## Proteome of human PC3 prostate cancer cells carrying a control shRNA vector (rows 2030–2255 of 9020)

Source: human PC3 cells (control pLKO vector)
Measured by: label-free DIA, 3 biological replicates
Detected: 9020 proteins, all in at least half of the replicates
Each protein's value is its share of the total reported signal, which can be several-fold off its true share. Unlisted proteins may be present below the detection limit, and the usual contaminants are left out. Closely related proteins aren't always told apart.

LARS2 (Leucine--tRNA ligase, mitochondrial): 84 ppm; PLAT (Tissue-type plasminogen activator): 84 ppm; SF3A2 (Splicing factor 3A subunit 2): 84 ppm; ITGAV (Integrin alpha-V): 84 ppm; P4HA2 (Prolyl 4-hydroxylase subunit alpha-2): 84 ppm; GNL1 (Guanine nucleotide-binding protein-like 1): 84 ppm; LSM12 (Protein LSM12): 84 ppm; RPL34 (Large ribosomal subunit protein eL34): 84 ppm.
TMED10 (Transmembrane emp24 domain-containing protein 10): 84 ppm; NCK1 (SH2/SH3 adapter protein NCK1): 84 ppm; POLD1 (DNA polymerase delta catalytic subunit): 84 ppm; CMTR1 (Cap-specific mRNA (nucleoside-2'-O-)-methyltransferase 1): 84 ppm; PWP1 (Periodic tryptophan protein 1 homolog): 84 ppm; SLK (STE20-like serine/threonine-protein kinase): 84 ppm; STK26 (Serine/threonine-protein kinase 26): 84 ppm; NDUFB6 (NADH dehydrogenase [ubiquinone] 1 beta subcomplex subunit 6): 84 ppm.
SEH1L (Nucleoporin SEH1): 84 ppm; GLRX5 (Glutaredoxin-related protein 5, mitochondrial): 84 ppm; PKN2 (Serine/threonine-protein kinase N2): 84 ppm; PELO (Protein pelota homolog): 84 ppm; NDUFA11 (NADH dehydrogenase [ubiquinone] 1 alpha subcomplex subunit 11): 83 ppm; TSR2 (Pre-rRNA-processing protein TSR2 homolog): 83 ppm; SART1 (U4/U6.U5 tri-snRNP-associated protein 1): 83 ppm; MAP4K4 (Mitogen-activated protein kinase kinase kinase kinase 4): 83 ppm.
PLS1 (Plastin-1): 83 ppm; NUP98 (Nuclear pore complex protein Nup98-Nup96): 83 ppm; DPM1 (Dolichol-phosphate mannosyltransferase subunit 1): 83 ppm; MSH6 (DNA mismatch repair protein Msh6): 83 ppm; VPS25 (Vacuolar protein-sorting-associated protein 25): 83 ppm; ABHD16A (Phosphatidylserine lipase ABHD16A): 83 ppm; LPCAT4 (Lysophospholipid acyltransferase LPCAT4): 83 ppm; CUL5 (Cullin-5): 83 ppm.
MRPL37 (Large ribosomal subunit protein mL37): 83 ppm; SEC62 (Translocation protein SEC62): 83 ppm; PBK (Lymphokine-activated killer T-cell-originated protein kinase): 83 ppm; ASAP2 (Arf-GAP with SH3 domain, ANK repeat and PH domain-containing protein 2): 83 ppm; MON2 (Protein MON2 homolog): 82 ppm; DUSP3 (Dual specificity protein phosphatase 3): 82 ppm; UBTF (Nucleolar transcription factor 1): 82 ppm; DUSP12 (Dual specificity protein phosphatase 12): 82 ppm.
TPBG (Trophoblast glycoprotein): 82 ppm; SKIC2 (Superkiller complex protein 2): 82 ppm; AAAS (Aladin): 82 ppm; PAK1IP1 (p21-activated protein kinase-interacting protein 1): 82 ppm; THOP1 (Thimet oligopeptidase): 82 ppm; SLC27A4 (Long-chain fatty acid transport protein 4): 82 ppm; AKAP8L (A-kinase anchor protein 8-like): 82 ppm; PIN4 (Peptidyl-prolyl cis-trans isomerase NIMA-interacting 4): 82 ppm.
TSFM (Elongation factor Ts, mitochondrial): 82 ppm; PRPF38B (Pre-mRNA-splicing factor 38B): 82 ppm; WIPI2 (WD repeat domain phosphoinositide-interacting protein 2): 82 ppm; C8orf82 (UPF0598 protein C8orf82): 82 ppm; GXYLT1 (Glucoside xylosyltransferase 1): 82 ppm; KIF23 (Kinesin-like protein KIF23): 82 ppm; NUP214 (Nuclear pore complex protein Nup214): 82 ppm; ADSL (Adenylosuccinate lyase): 81 ppm.
CHCHD2 (Coiled-coil-helix-coiled-coil-helix domain-containing protein 2): 81 ppm; AK6 (Adenylate kinase isoenzyme 6): 81 ppm; BACC1 (BPTF-associated chromatin complex component 1): 81 ppm; NSA2 (Ribosome biogenesis protein NSA2 homolog): 81 ppm; SYNGR2 (Synaptogyrin-2): 81 ppm; DAP3 (Small ribosomal subunit protein mS29): 81 ppm; NEDD4 (E3 ubiquitin-protein ligase NEDD4): 81 ppm; GIPC1 (PDZ domain-containing protein GIPC1): 81 ppm.
CMC2 (COX assembly mitochondrial protein 2 homolog): 81 ppm; METAP2 (Methionine aminopeptidase 2): 81 ppm; GSDME (Gasdermin-E): 81 ppm; MRPS22 (Small ribosomal subunit protein mS22): 81 ppm; AUP1 (Lipid droplet-regulating VLDL assembly factor AUP1): 81 ppm; ARMCX3 (Armadillo repeat-containing X-linked protein 3): 81 ppm; OTULINL (Inactive ubiquitin thioesterase OTULINL): 81 ppm; PYCR2 (Pyrroline-5-carboxylate reductase 2): 81 ppm.
TRAPPC6B (Trafficking protein particle complex subunit 6B): 81 ppm; FAM3C (Protein FAM3C): 80 ppm; MRI1 (Methylthioribose-1-phosphate isomerase): 80 ppm; RHEB (GTP-binding protein Rheb): 80 ppm; CPT2 (Carnitine O-palmitoyltransferase 2, mitochondrial): 80 ppm; RCN3 (Reticulocalbin-3): 80 ppm; EPS15L1 (Epidermal growth factor receptor substrate 15-like 1): 80 ppm; GYG1 (Glycogenin-1): 80 ppm.
CYB5A (Cytochrome b5): 80 ppm; MAPK14 (Mitogen-activated protein kinase 14): 80 ppm; MIEN1 (Migration and invasion enhancer 1): 80 ppm; ATXN2L (Ataxin-2-like protein): 80 ppm; OPLAH (5-oxoprolinase): 80 ppm; ALAD (Delta-aminolevulinic acid dehydratase): 80 ppm; PI4K2A (Phosphatidylinositol 4-kinase type 2-alpha): 80 ppm; FNTA (Protein farnesyltransferase/geranylgeranyltransferase type-1 subunit alpha): 80 ppm.
UTP20 (Small subunit processome component 20 homolog): 80 ppm; MPRIP (Myosin phosphatase Rho-interacting protein): 80 ppm; PCYOX1L (Prenylcysteine oxidase 1-like): 80 ppm; SLC38A1 (Sodium-coupled neutral amino acid symporter 1): 79 ppm; RRP9 (U3 small nucleolar RNA-interacting protein 2): 79 ppm; RBM12B (RNA-binding protein 12B): 79 ppm; PGP (Glycerol-3-phosphate phosphatase): 79 ppm; ENY2 (Transcription and mRNA export factor ENY2): 79 ppm.
SRSF5 (Serine/arginine-rich splicing factor 5): 79 ppm; CKMT1A (Creatine kinase U-type, mitochondrial): 79 ppm; SLC27A1 (Long-chain fatty acid transport protein 1): 79 ppm; TBL1XR1 (F-box-like/WD repeat-containing protein TBL1XR1): 79 ppm; MMP14 (Matrix metalloproteinase-14): 79 ppm; NDUFS7 (NADH dehydrogenase [ubiquinone] iron-sulfur protein 7, mitochondrial): 79 ppm; SEPHS1 (Selenide, water dikinase 1): 79 ppm; ATP1B3 (Sodium/potassium-transporting ATPase subunit beta-3): 79 ppm.
CTBP1 (C-terminal-binding protein 1): 79 ppm; DHPS (Deoxyhypusine synthase): 79 ppm; TACO1 (Translational activator of cytochrome c oxidase 1): 79 ppm; RTCA (RNA 3'-terminal phosphate cyclase): 79 ppm; CEBPZ (CCAAT/enhancer-binding protein zeta): 79 ppm; SRSF6 (Serine/arginine-rich splicing factor 6): 79 ppm; SERPINB8 (Serpin B8): 79 ppm; GDF15 (Growth/differentiation factor 15): 78 ppm.
PRPF3 (U4/U6 small nuclear ribonucleoprotein Prp3): 78 ppm; SNX6 (Sorting nexin-6): 78 ppm; LYRM7 (Complex III assembly factor LYRM7): 78 ppm; TUBG1 (Tubulin gamma-1 chain): 78 ppm; OXA1L (Mitochondrial inner membrane protein OXA1L): 78 ppm; SF3B4 (Splicing factor 3B subunit 4): 78 ppm; RO60 (RNA-binding protein RO60): 78 ppm; RPS20 (Small ribosomal subunit protein uS10): 78 ppm.
CLPP (ATP-dependent Clp protease proteolytic subunit, mitochondrial): 78 ppm; SMC2 (Structural maintenance of chromosomes protein 2): 78 ppm; SLC25A22 (Mitochondrial glutamate carrier 1): 78 ppm; GCA (Grancalcin): 78 ppm; SNRPA (U1 small nuclear ribonucleoprotein A): 78 ppm; LLGL1 (Lethal(2) giant larvae protein homolog 1): 78 ppm; DNAJC7 (DnaJ homolog subfamily C member 7): 78 ppm; SNX5 (Sorting nexin-5): 78 ppm.
CLPTM1L (Lipid scramblase CLPTM1L): 77 ppm; USP24 (Ubiquitin carboxyl-terminal hydrolase 24): 77 ppm; HSBP1 (Heat shock factor-binding protein 1): 77 ppm; DIS3 (Exosome complex exonuclease RRP44): 77 ppm; NHP2 (H/ACA ribonucleoprotein complex subunit 2): 77 ppm; PICALM (Phosphatidylinositol-binding clathrin assembly protein): 77 ppm; TOR1A (Torsin-1A): 77 ppm; ERAP1 (Endoplasmic reticulum aminopeptidase 1): 77 ppm.
UBE2H (Ubiquitin-conjugating enzyme E2 H): 77 ppm; LAS1L (Ribosomal biogenesis protein LAS1L): 77 ppm; SEPTIN8 (Septin-8): 77 ppm; ZC3H15 (Zinc finger CCCH domain-containing protein 15): 77 ppm; SMC1A (Structural maintenance of chromosomes protein 1A): 77 ppm; LIN7C (Protein lin-7 homolog C): 77 ppm; UBE2Q1 (Ubiquitin-conjugating enzyme E2 Q1): 77 ppm; NCKAP1 (Nck-associated protein 1): 77 ppm.
PDPR (Pyruvate dehydrogenase phosphatase regulatory subunit, mitochondrial): 77 ppm; IREB2 (Iron-responsive element-binding protein 2): 77 ppm; SLC25A19 (Mitochondrial thiamine pyrophosphate carrier): 77 ppm; HDHD5 (Haloacid dehalogenase-like hydrolase domain-containing 5): 76 ppm; EMC4 (ER membrane protein complex subunit 4): 76 ppm; GOLGB1 (Golgin subfamily B member 1): 76 ppm; RETREG3 (Reticulophagy regulator 3): 76 ppm; PIK3C3 (Phosphatidylinositol 3-kinase catalytic subunit type 3): 76 ppm.
MTCH2 (Mitochondrial carrier homolog 2): 76 ppm; SSU72 (RNA polymerase II subunit A C-terminal domain phosphatase SSU72): 76 ppm; DDX54 (ATP-dependent RNA helicase DDX54): 76 ppm; PDS5B (Sister chromatid cohesion protein PDS5 homolog B): 76 ppm; MED1 (Mediator of RNA polymerase II transcription subunit 1): 76 ppm; TMEM43 (Transmembrane protein 43): 76 ppm; MRPL3 (Large ribosomal subunit protein uL3m): 76 ppm; DDX41 (Probable ATP-dependent RNA helicase DDX41): 76 ppm.
GPKOW (G-patch domain and KOW motifs-containing protein): 76 ppm; RPS6KB1 (Ribosomal protein S6 kinase beta-1): 76 ppm; KIFBP (KIF-binding protein): 76 ppm; MRPL23 (Large ribosomal subunit protein uL23m): 76 ppm; RAB13 (Ras-related protein Rab-13): 76 ppm; ADGRE5 (Adhesion G protein-coupled receptor E5): 76 ppm; PDS5A (Sister chromatid cohesion protein PDS5 homolog A): 76 ppm; CHERP (Calcium homeostasis endoplasmic reticulum protein): 76 ppm.
MRPL47 (Large ribosomal subunit protein uL29m): 76 ppm; PLBD2 (Putative phospholipase B-like 2): 75 ppm; H1-10 (Histone H1.10): 75 ppm; AAMDC (Mth938 domain-containing protein): 75 ppm; TIGAR (Fructose-2,6-bisphosphatase TIGAR): 75 ppm; VTI1B (Vesicle transport through interaction with t-SNAREs homolog 1B): 75 ppm; ESF1 (ESF1 homolog): 75 ppm; CDK1 (Cyclin-dependent kinase 1): 75 ppm.
SH3GL2 (Endophilin-A1): 75 ppm; NACC1 (Nucleus accumbens-associated protein 1): 75 ppm; SYNJ2BP (Synaptojanin-2-binding protein): 75 ppm; RUFY1 (RUN and FYVE domain-containing protein 1): 75 ppm; SEC63 (Translocation protein SEC63 homolog): 75 ppm; GALM (Galactose mutarotase): 75 ppm; ARHGDIB (Rho GDP-dissociation inhibitor 2): 75 ppm; PAPOLA (Poly(A) polymerase alpha): 75 ppm.
ZW10 (Centromere/kinetochore protein zw10 homolog): 75 ppm; OTUD4 (OTU domain-containing protein 4): 75 ppm; NAA20 (N-alpha-acetyltransferase 20): 74 ppm; ERP44 (Endoplasmic reticulum resident protein 44): 74 ppm; THOC6 (THO complex subunit 6): 74 ppm; NUDT3 (Diphosphoinositol polyphosphate phosphohydrolase 1): 74 ppm; MESD (LRP chaperone MESD): 74 ppm; CDIPT (CDP-diacylglycerol--inositol 3-phosphatidyltransferase): 74 ppm.
USP9Y (Ubiquitin carboxyl-terminal hydrolase 9Y): 74 ppm; TPP1 (Tripeptidyl-peptidase 1): 74 ppm; PSMG4 (Proteasome assembly chaperone 4): 74 ppm; NEMF (Ribosome quality control complex subunit NEMF): 74 ppm; TK1 (Thymidine kinase, cytosolic): 74 ppm; UBE2C (Ubiquitin-conjugating enzyme E2 C): 74 ppm; NECAP2 (Adaptin ear-binding coat-associated protein 2): 74 ppm; IPO9 (Importin-9): 74 ppm.
TXN2 (Thioredoxin, mitochondrial): 74 ppm; LRRC57 (Leucine-rich repeat-containing protein 57): 74 ppm; LEMD2 (LEM domain-containing protein 2): 74 ppm; LTV1 (Protein LTV1 homolog): 74 ppm; NARS2 (Asparaginyl-tRNA synthetase): 74 ppm; EPN1 (Epsin-1): 74 ppm; PNKP (Bifunctional polynucleotide phosphatase/kinase): 74 ppm; DTD1 (D-aminoacyl-tRNA deacylase 1): 73 ppm.
WDR5 (WD repeat-containing protein 5): 73 ppm; AAGAB (Alpha- and gamma-adaptin-binding protein p34): 73 ppm; ALG8 (Dolichyl pyrophosphate Glc1Man9GlcNAc2 alpha-1,3-glucosyltransferase): 73 ppm; GOSR2 (Golgi SNAP receptor complex member 2): 73 ppm; NUP37 (Nucleoporin Nup37): 73 ppm; IFT27 (Intraflagellar transport protein 27 homolog): 73 ppm; RBM4 (RNA-binding protein 4): 73 ppm; TBC1D4 (TBC1 domain family member 4): 73 ppm.
AP2S1 (AP-2 complex subunit sigma): 73 ppm; YRDC (Threonylcarbamoyl-AMP synthase): 73 ppm; QDPR (Dihydropteridine reductase): 73 ppm; AASDHPPT (L-aminoadipate-semialdehyde dehydrogenase-phosphopantetheinyl transferase): 73 ppm; AMPD2 (AMP deaminase 2): 73 ppm; COPS6 (COP9 signalosome complex subunit 6): 73 ppm; VPS45 (Vacuolar protein sorting-associated protein 45): 73 ppm; EIPR1 (EARP and GARP complex-interacting protein 1): 73 ppm.
MRPL49 (Large ribosomal subunit protein mL49): 72 ppm; GALK2 (N-acetylgalactosamine kinase): 72 ppm.